# Sus scrofa LANCL2 LanC like 2 [A0A287AQ33]

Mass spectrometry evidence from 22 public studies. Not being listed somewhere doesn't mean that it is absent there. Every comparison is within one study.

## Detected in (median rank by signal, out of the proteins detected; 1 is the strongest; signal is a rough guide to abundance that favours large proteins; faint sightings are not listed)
  caudate nucleus: rank 750 of 5100 (1 study)
  cerebral cortex: rank 790 of 4600 (1 study)
  artery: rank 560 of 2100 (1 study)
  granulosa cells: rank 1000 of 4300 (1 study)
  ileum: rank 950 of 3300 (1 study)
  lung: rank 1500 of 6100 (1 study)
  oocytes: rank 810 of 1700 (1 study)
  stomach fundus: rank 970 of 2400 (1 study)
  endometrium: rank 1500 of 5100 (1 study)
  longissimus dorsi muscle: rank 1600 of 5100 (1 study)
  sperm: rank 990 of 1800 (1 study)
  sperm: rank 1000 of 1700 (1 study)
  lung: rank 1700 of 4600 (1 study)
  jejunum: rank 1700 of 3500 (1 study)
  heart left ventricle: rank 1700 of 3500 (1 study)
  heart: rank 1500 of 2400 (1 study)
  liver: rank 2300 of 5600 (1 study)
  skeletal muscle: rank 1700 of 3000 (1 study)
  lung lower lobe: rank 1800 of 3200 (1 study)
  lung upper lobe: rank 1800 of 2900 (1 study)
  anterior pituitary cells: rank 2600 of 6400 (1 study)
  right atrium: rank 2400 of 5200 (1 study)
  left atrium: rank 2400 of 5200 (1 study)
  pancreatic ductal organoids: rank 3100 of 8300 (1 study)
  pancreas: rank 2800 of 6500 (2 studies, 2000 to 3500)
  peripheral blood mononuclear cells: rank 1800 of 2800 (1 study)
  left ventricle: rank 2500 of 5000 (1 study)
  distal colon: rank 2000 of 3200 (1 study)
  right ventricle: rank 2600 of 5000 (1 study)
  stomach pylorus: rank 2100 of 3000 (1 study)

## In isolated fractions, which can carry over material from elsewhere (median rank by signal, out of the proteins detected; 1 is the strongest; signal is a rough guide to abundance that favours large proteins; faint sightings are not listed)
  artery, decellularized extracellular matrix: rank 720 of 2400 (1 study)

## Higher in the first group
  6 months vs 0 months old, small-body Lijiang pigs [longissimus dorsi muscle of small-body Lijiang pigs]: 1.9-fold (n=3)